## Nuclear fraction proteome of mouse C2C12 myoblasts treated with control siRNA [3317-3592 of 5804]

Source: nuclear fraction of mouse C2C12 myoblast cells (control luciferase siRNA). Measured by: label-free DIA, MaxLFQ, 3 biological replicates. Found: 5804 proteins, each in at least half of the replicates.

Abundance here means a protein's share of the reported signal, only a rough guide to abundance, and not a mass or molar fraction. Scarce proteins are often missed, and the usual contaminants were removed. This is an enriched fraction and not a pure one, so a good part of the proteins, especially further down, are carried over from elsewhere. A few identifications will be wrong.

• B3galt6 Beta-1,3-galactosyltransferase 6; 25 ppm
• Golm2 Protein GOLM2; 25 ppm
• Sppl2a Signal peptide peptidase-like 2A; 25 ppm
• Tigd2 Tigger transposable element-derived protein 2; 25 ppm
• Agl Glycogen debranching enzyme; 25 ppm
• Asap1 Arf-GAP with SH3 domain, ANK repeat and PH domain-containing protein 1; 25 ppm
• Fam3c Protein FAM3C; 25 ppm
• Myo6 Unconventional myosin-VI; 24 ppm
• Tpst1 Protein-tyrosine sulfotransferase 1; 24 ppm
• Agpat3 1-acyl-sn-glycerol-3-phosphate acyltransferase gamma; 24 ppm
• Usp11 Ubiquitin carboxyl-terminal hydrolase 11; 24 ppm
• Nid1 Nidogen-1; 24 ppm
• Rbm12b2 RNA-binding protein 12B-B; 24 ppm
• Fam162a Protein FAM162A; 24 ppm
• Pepd Xaa-Pro dipeptidase; 24 ppm
• Usp42 Ubiquitin carboxyl-terminal hydrolase 42; 24 ppm
• Pald1 Paladin; 24 ppm
• Ago1 Protein argonaute-1; 24 ppm
• Ctsa Lysosomal protective protein; 24 ppm
• Exog Nuclease EXOG, mitochondrial; 24 ppm
• H2-D1 H-2 class I histocompatibility antigen, D-K alpha chain; 24 ppm
• Pck2 Phosphoenolpyruvate carboxykinase [GTP], mitochondrial; 24 ppm
• Pcf11 Pre-mRNA cleavage complex 2 protein Pcf11; 24 ppm
• Spin4 Spindlin-4; 24 ppm
• Spr Sepiapterin reductase; 24 ppm
• Trmt1l tRNA (guanine(27)-N(2))-dimethyltransferase; 24 ppm
• Yif1b Protein YIF1B; 24 ppm
• Idh3b Isocitrate dehydrogenase; 24 ppm
• Nampt Nicotinamide phosphoribosyltransferase; 24 ppm
• Nxn Nucleoredoxin; 24 ppm
• Ing4 Inhibitor of growth protein 4; 24 ppm
• Ptgis Prostacyclin synthase; 24 ppm
• Fanca Fanconi anemia group A protein homolog; 24 ppm
• Cacng1 Voltage-dependent calcium channel gamma-1 subunit; 24 ppm
• Usp19 Ubiquitin carboxyl-terminal hydrolase 19; 24 ppm
• Thumpd1 THUMP domain-containing protein 1; 24 ppm
• Hmox2 Heme oxygenase 2; 24 ppm
• Sigmar1 Sigma non-opioid intracellular receptor 1; 24 ppm
• Zrsr2 U2 small nuclear ribonucleoprotein auxiliary factor 35 kDa subunit-related protein 2; 24 ppm
• Btf3 Transcription factor BTF3; 24 ppm, found in 2 of 3
• Naa25 N-alpha-acetyltransferase 25, NatB auxiliary subunit; 24 ppm
• Epn1 Epsin-1; 24 ppm
• Ino80c INO80 complex subunit C; 24 ppm
• Cyth3 Cytohesin-3; 24 ppm
• Rap1gds1 Rap1 GTPase-GDP dissociation stimulator 1; 24 ppm
• Gorasp1 Golgi reassembly-stacking protein 1; 24 ppm
• C1galt1c1 C1GALT1-specific chaperone 1; 24 ppm
• Tfcp2 Alpha-globin transcription factor CP2; 24 ppm
• Scamp3 Secretory carrier-associated membrane protein 3; 24 ppm
• Cyb5r1 NADH-cytochrome b5 reductase 1; 24 ppm
• Foxc2 Forkhead box protein C2; 24 ppm
• Mrps27 Small ribosomal subunit protein mS27; 24 ppm
• Tssc4 U5 small nuclear ribonucleoprotein TSSC4; 24 ppm
• Gatm Glycine amidinotransferase, mitochondrial; 24 ppm
• Spag9 C-Jun-amino-terminal kinase-interacting protein 4; 24 ppm
• Spice1 Spindle and centriole-associated protein 1; 24 ppm
• Ubn1 Ubinuclein-1; 24 ppm
• Zfp646 Zinc finger protein 646; 24 ppm
• Adh5 Alcohol dehydrogenase class-3; 24 ppm
• Prps2 Ribose-phosphate pyrophosphokinase 2; 24 ppm
• Nemf Ribosome quality control complex subunit NEMF; 24 ppm
• Ascc2 Activating signal cointegrator 1 complex subunit 2; 24 ppm
• Bax Apoptosis regulator BAX; 24 ppm
• Pcmt1 Protein-L-isoaspartate(D-aspartate) O-methyltransferase; 24 ppm
• Pgap1 GPI inositol-deacylase; 24 ppm
• Nob1 RNA-binding protein NOB1; 24 ppm
• Rgs12 Regulator of G-protein signaling 12; 24 ppm
• Pot1b Protection of telomeres protein 1; 24 ppm
• Ppp3ca Protein phosphatase 3 catalytic subunit alpha; 24 ppm, found in 2 of 3
• Drg2 Developmentally-regulated GTP-binding protein 2; 24 ppm
• Tomm40l Mitochondrial import receptor subunit TOM40B; 24 ppm
• Xrcc1 DNA repair protein XRCC1; 24 ppm
• Abcd1 ATP-binding cassette sub-family D member 1; 24 ppm
• Tom1 Target of Myb1 membrane trafficking protein; 24 ppm
• Ssh1 Protein phosphatase Slingshot homolog 1; 24 ppm
• Rfx5 DNA-binding protein Rfx5; 23 ppm
• Vps18 Vacuolar protein sorting-associated protein 18 homolog; 23 ppm, found in 2 of 3
• Ctdp1 RNA polymerase II subunit A C-terminal domain phosphatase; 23 ppm
• Camk2g Calcium/calmodulin-dependent protein kinase type II subunit gamma; 23 ppm
• Clptm1 Putative lipid scramblase CLPTM1; 23 ppm
• Ppp4r1 Serine/threonine-protein phosphatase 4 regulatory subunit 1; 23 ppm
• Nckipsd NCK-interacting protein with SH3 domain; 23 ppm
• Srpra Signal recognition particle receptor subunit alpha; 23 ppm
• Znf143 Zinc finger protein 143; 23 ppm
• Cenpv Centromere protein V; 23 ppm
• Dhrs4 Dehydrogenase/reductase SDR family member 4; 23 ppm
• Pin1 Peptidyl-prolyl cis-trans isomerase NIMA-interacting 1; 23 ppm
• Gtf2f1 General transcription factor IIF subunit 1; 23 ppm
• Mrpl50 Large ribosomal subunit protein mL50; 23 ppm
• Zcchc7 Zinc finger CCHC domain-containing protein 7; 23 ppm
• Golph3 Golgi phosphoprotein 3; 23 ppm
• Pcyt1a Choline-phosphate cytidylyltransferase A; 23 ppm
• Zhx3 Zinc fingers and homeoboxes protein 3; 23 ppm
• Setd5 Histone-lysine N-methyltransferase SETD5; 23 ppm
• Pcnp PEST proteolytic signal-containing nuclear protein; 23 ppm
• Cramp1 Protein cramped-like; 23 ppm
• Npc2 NPC intracellular cholesterol transporter 2; 23 ppm
• Cttnbp2nl CTTNBP2 N-terminal-like protein; 23 ppm
• Stambpl1 AMSH-like protease; 23 ppm
• Cdc42bpb Serine/threonine-protein kinase MRCK beta; 23 ppm
• Fkbp5 Peptidyl-prolyl cis-trans isomerase FKBP5; 23 ppm
• Nmnat1 Nicotinamide/nicotinic acid mononucleotide adenylyltransferase 1; 23 ppm
• Dtna Dystrobrevin alpha; 23 ppm
• Tasor2 Protein TASOR 2; 23 ppm
• Chd9 Chromodomain-helicase-DNA-binding protein 9; 23 ppm
• Fdps Farnesyl pyrophosphate synthase; 23 ppm
• Ankfy1 Rabankyrin-5; 23 ppm
• Megf10 Multiple epidermal growth factor-like domains protein 10; 23 ppm
• Mtco1 Cytochrome c oxidase subunit 1; 23 ppm
• Ptgr1 Prostaglandin reductase 1; 23 ppm
• Ptprk Receptor-type tyrosine-protein phosphatase kappa; 23 ppm
• Smap2 Stromal membrane-associated protein 2; 23 ppm, found in 2 of 3
• Ergic3 Endoplasmic reticulum-Golgi intermediate compartment protein 3; 23 ppm
• Mrps26 Small ribosomal subunit protein mS26; 23 ppm
• Med19 Mediator of RNA polymerase II transcription subunit 19; 23 ppm
• Shcbp1 SHC SH2 domain-binding protein 1; 23 ppm
• Lpcat3 Lysophospholipid acyltransferase 5; 23 ppm
• Galnt7 N-acetylgalactosaminyltransferase 7; 23 ppm
• Gtf2h4 General transcription factor IIH subunit 4; 23 ppm
• Acot9 Acyl-coenzyme A thioesterase 9, mitochondrial; 23 ppm
• Tmx1 Thioredoxin-related transmembrane protein 1; 23 ppm
• Eno2 Gamma-enolase; 23 ppm
• Spryd7 SPRY domain-containing protein 7; 23 ppm
• Tcaf2 TRPM8 channel-associated factor 2; 23 ppm
• Jmjd6 Bifunctional arginine demethylase and lysyl-hydroxylase JMJD6; 23 ppm
• Pnpla6 Patatin-like phospholipase domain-containing protein 6; 23 ppm
• Rbms1 RNA-binding motif, single-stranded-interacting protein 1; 23 ppm
• Col12a1 Collagen alpha-1(XII) chain; 23 ppm
• Pot1 Protection of telomeres protein 1; 23 ppm
• Itm2b Integral membrane protein 2B; 23 ppm
• Pld1 Phospholipase D1; 23 ppm
• Uri1 Unconventional prefoldin RPB5 interactor; 23 ppm
• Rftn1 Raftlin; 23 ppm
• Hbs1l HBS1-like protein; 23 ppm
• Lsm11 U7 snRNA-associated Sm-like protein LSm11; 23 ppm
• Cabin1 Calcineurin-binding protein 1; 23 ppm
• Ykt6 Synaptobrevin homolog YKT6; 23 ppm
• Ap3m1 AP-3 complex subunit mu-1; 23 ppm
• Znf568 Zinc finger protein 568; 23 ppm
• Septin5 Septin-5; 23 ppm
• Clcn6 H(+)/Cl(-) exchange transporter 6; 23 ppm
• Acp1 Low molecular weight phosphotyrosine protein phosphatase; 23 ppm
• Ecm1 Extracellular matrix protein 1; 23 ppm
• Snrnp35 U11/U12 small nuclear ribonucleoprotein 35 kDa protein; 23 ppm
• Deaf1 Deformed epidermal autoregulatory factor 1 homolog; 23 ppm
• Maged1 Melanoma-associated antigen D1; 23 ppm
• Lgmn Legumain; 23 ppm
• Mat2b Methionine adenosyltransferase 2 subunit beta; 23 ppm
• Oxsr1 Serine/threonine-protein kinase OSR1; 23 ppm
• Prrc2b Protein PRRC2B; 23 ppm
• Pdxdc1 Pyridoxal-dependent decarboxylase domain-containing protein 1; 23 ppm
• Parp2 Poly [ADP-ribose] polymerase 2; 23 ppm
• Chmp2a Charged multivesicular body protein 2a; 23 ppm
• Xpr1 Solute carrier family 53 member 1; 22 ppm
• Cbr2 Carbonyl reductase [NADPH] 2; 22 ppm
• Gfus GDP-L-fucose synthase; 22 ppm
• Coro2a Coronin-2A; 22 ppm
• Adpgk ADP-dependent glucokinase; 22 ppm
• Exoc1 Exocyst complex component 1; 22 ppm
• Ythdf1 YTH domain-containing family protein 1; 22 ppm
• Eif2ak2 Interferon-induced, double-stranded RNA-activated protein kinase; 22 ppm
• Rpa3 Replication protein A 14 kDa subunit; 22 ppm
• Wars1 Tryptophan--tRNA ligase, cytoplasmic; 22 ppm
• Pde12 2',5'-phosphodiesterase 12; 22 ppm
• St6galnac4 Alpha-N-acetyl-neuraminyl-2,3-beta-galactosyl-1,3-N-acetyl-galactosaminide alpha-2,6-sialyltransferase; 22 ppm
• Pigs GPI-anchor transamidase component PIGS; 22 ppm
• Slc12a2 Solute carrier family 12 member 2; 22 ppm
• Klf4 Krueppel-like factor 4; 22 ppm
• Tbrg1 Transforming growth factor beta regulator 1; 22 ppm
• Vps26b Vacuolar protein sorting-associated protein 26B; 22 ppm
• Trappc5 Trafficking protein particle complex subunit 5; 22 ppm, found in 2 of 3
• Dynlrb1 Dynein light chain roadblock-type 1; 22 ppm
• Stx17 Syntaxin-17; 22 ppm, found in 2 of 3
• Pitrm1 Presequence protease, mitochondrial; 22 ppm
• Mrps25 Small ribosomal subunit protein mS25; 22 ppm
• Parp12 Protein mono-ADP-ribosyltransferase PARP12; 22 ppm
• Mthfd2 Bifunctional methylenetetrahydrofolate dehydrogenase/cyclohydrolase, mitochondrial; 22 ppm
• Ap3d1 AP-3 complex subunit delta-1; 22 ppm
• Cxxc5 CXXC-type zinc finger protein 5; 22 ppm
• Marcksl1 MARCKS-related protein; 22 ppm
• Zdhhc21 Palmitoyltransferase ZDHHC21; 22 ppm
• Tnrc6a Trinucleotide repeat-containing gene 6A protein; 22 ppm
• Copg2 Coatomer subunit gamma-2; 22 ppm
• Kif5c Kinesin heavy chain isoform 5C; 22 ppm
• Pmm2 Phosphomannomutase 2; 22 ppm
• Gnl1 Guanine nucleotide-binding protein-like 1; 22 ppm
• Mrpl41 Large ribosomal subunit protein mL41; 22 ppm
• Ctps1 CTP synthase 1; 22 ppm
• Ptpn11 Tyrosine-protein phosphatase non-receptor type 11; 22 ppm
• Col6a1 Collagen alpha-1(VI) chain; 22 ppm
• Ccn1 CCN family member 1; 22 ppm, found in 2 of 3
• Akr1a1 Aldo-keto reductase family 1 member A1; 22 ppm
• Pih1d1 PIH1 domain-containing protein 1; 22 ppm
• Ampd2 AMP deaminase 2; 22 ppm
• Gid8 Glucose-induced degradation protein 8 homolog; 22 ppm
• Arfrp1 ADP-ribosylation factor-related protein 1; 22 ppm
• Csgalnact1 Chondroitin sulfate N-acetylgalactosaminyltransferase 1; 22 ppm
• Fbxl6 F-box/LRR-repeat protein 6; 22 ppm
• Smad4 Mothers against decapentaplegic homolog 4; 22 ppm
• Sec23ip SEC23-interacting protein; 22 ppm
• Lrrc40 Leucine-rich repeat-containing protein 40; 22 ppm
• Dnajc2 DnaJ homolog subfamily C member 2; 22 ppm
• Aebp1 Adipocyte enhancer-binding protein 1; 22 ppm
• Ankrd13a Ankyrin repeat domain-containing protein 13A; 22 ppm
• Ncln BOS complex subunit NCLN; 22 ppm
• Mocs3 Adenylyltransferase and sulfurtransferase MOCS3; 22 ppm
• Ttc7a Tetratricopeptide repeat protein 7A; 22 ppm
• Zyg11b Protein zyg-11 homolog B; 22 ppm
• Gpkow G-patch domain and KOW motifs-containing protein; 22 ppm
• Kif13b Kinesin family member 13B; 22 ppm
• Chmp6 Charged multivesicular body protein 6; 22 ppm
• Fkbp9 Peptidyl-prolyl cis-trans isomerase FKBP9; 22 ppm
• Taf1d TATA box-binding protein-associated factor RNA polymerase I subunit D; 22 ppm
• Ptpn2 Tyrosine-protein phosphatase non-receptor type 2; 22 ppm
• Btaf1 B-TFIID TATA-box-binding protein-associated factor 1; 22 ppm
• Myo10 Unconventional myosin-X; 22 ppm
• Afdn Afadin; 22 ppm
• Trim41 E3 ubiquitin-protein ligase TRIM41; 22 ppm
• Brox BRO1 domain-containing protein BROX; 22 ppm
• Pomgnt1 Protein O-linked-mannose beta-1,2-N-acetylglucosaminyltransferase 1; 22 ppm
• Nthl1 Endonuclease III-like protein 1; 22 ppm
• Map3k20 Mitogen-activated protein kinase kinase kinase 20; 22 ppm
• Usp47 Ubiquitin carboxyl-terminal hydrolase 47; 22 ppm
• Chd6 Chromodomain-helicase-DNA-binding protein 6; 22 ppm
• Sccpdh Saccharopine dehydrogenase-like oxidoreductase; 22 ppm
• Acads Short-chain specific acyl-CoA dehydrogenase, mitochondrial; 22 ppm
• Ppil4 Peptidyl-prolyl cis-trans isomerase-like 4; 22 ppm
• Wdr55 WD repeat-containing protein 55; 22 ppm
• Cenpo Centromere protein O; 22 ppm
• Hectd3 E3 ubiquitin-protein ligase HECTD3; 22 ppm
• Stat1 Signal transducer and activator of transcription 1; 22 ppm
• Bcap29 B-cell receptor-associated protein 29; 22 ppm
• Mesd LRP chaperone MESD; 22 ppm
• Gpx4 Phospholipid hydroperoxide glutathione peroxidase GPX4; 21 ppm
• Pkp4 Plakophilin-4; 21 ppm
• Erp29 Endoplasmic reticulum resident protein 29; 21 ppm
• Fv4 Retrovirus-related Env polyprotein from Fv-4 locus; 21 ppm
• Dhx16 RNA helicase; 21 ppm
• Ddah1 N(G),N(G)-dimethylarginine dimethylaminohydrolase 1; 21 ppm
• Snx3 Sorting nexin-3; 21 ppm
• Chmp3 Charged multivesicular body protein 3; 21 ppm
• Zc3h7b Zinc finger CCCH type-containing 7B; 21 ppm
• Znf335 Zinc finger protein 335; 21 ppm
• Mpnd MPN domain-containing protein; 21 ppm
• Resf1 Retroelement silencing factor 1; 21 ppm
• Gosr1 Golgi SNAP receptor complex member 1; 21 ppm
• Pagr1a PAXIP1-associated glutamate-rich protein 1A; 21 ppm
• Map1a Microtubule-associated protein 1A; 21 ppm
• Ttc17 Tetratricopeptide repeat protein 17; 21 ppm
• Atm Serine-protein kinase ATM; 21 ppm
• Crk Adapter molecule crk; 21 ppm
• Dipk2a Divergent protein kinase domain 2A; 21 ppm
• Fth1 Ferritin heavy chain; 21 ppm
• Plpp1 Phospholipid phosphatase 1; 21 ppm
• Abcc4 ATP-binding cassette sub-family C member 4; 21 ppm
• Ccdc9b Coiled-coil domain-containing protein 9B; 21 ppm
• Gys1 Glycogen [starch] synthase, muscle; 21 ppm
• Armc1 Armadillo repeat-containing protein 1; 21 ppm
• Dync1i1 Cytoplasmic dynein 1 intermediate chain 1; 21 ppm
• Znf131 Zinc finger protein 131; 21 ppm
• Zbtb7b Zinc finger and BTB domain-containing protein 7B; 21 ppm
• Fuca1 Tissue alpha-L-fucosidase; 21 ppm, found in 2 of 3
• Znf830 Zinc finger protein 830; 21 ppm
• Nsun5 28S rRNA (cytosine-C(5))-methyltransferase; 21 ppm
• Dock6 Dedicator of cytokinesis protein 6; 21 ppm
• Nckap5l Nck-associated protein 5-like; 21 ppm
• Crkl Crk-like protein; 21 ppm
• Poldip2 Polymerase delta-interacting protein 2; 21 ppm
• Cdr2 Cerebellar degeneration-related protein 2; 21 ppm
• Clpx ATP-dependent clpX-like chaperone, mitochondrial; 21 ppm
• Pi4k2a Phosphatidylinositol 4-kinase type 2-alpha; 21 ppm
• Mrpl27 Large ribosomal subunit protein bL27m; 21 ppm
• Galc Galactocerebrosidase; 21 ppm
• Lpp Lipoma-preferred partner homolog; 21 ppm
• Fndc3b Fibronectin type III domain-containing protein 3B; 21 ppm
• Tmx3 Protein disulfide-isomerase TMX3; 21 ppm